Zc3h7a, Zinc finger CCCH type containing 7 A in Rattus norvegicus

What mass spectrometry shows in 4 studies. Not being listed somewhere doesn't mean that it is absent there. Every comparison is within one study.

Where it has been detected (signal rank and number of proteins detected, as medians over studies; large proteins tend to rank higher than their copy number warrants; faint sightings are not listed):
INS-1E cells — rank 3700 of 10000 (1 study)
bone marrow mesenchymal stromal cells — rank 4500 of 7300 (1 study)
primitive heart tube — rank 4900 of 7100 (1 study)

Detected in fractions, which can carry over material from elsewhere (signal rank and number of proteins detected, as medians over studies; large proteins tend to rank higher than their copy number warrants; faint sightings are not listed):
INS-1E cells, membranes — rank 2400 of 9300 (1 study)

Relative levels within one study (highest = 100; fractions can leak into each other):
fractions of INS-1E cells: membranes 100, nucleus 87, whole 58, cytoplasm 27

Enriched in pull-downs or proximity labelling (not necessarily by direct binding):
UV crosslinked vs non-crosslinked, phenylephrine-treated cells, in RNA-interactome-capture pull-downs from cultured neonatal rat cardiomyocytes: 2.6× (n=2)

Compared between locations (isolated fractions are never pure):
cytoplasm vs total lysate, in Rattus norvegicus INS-1E cells: 3× lower (n=3)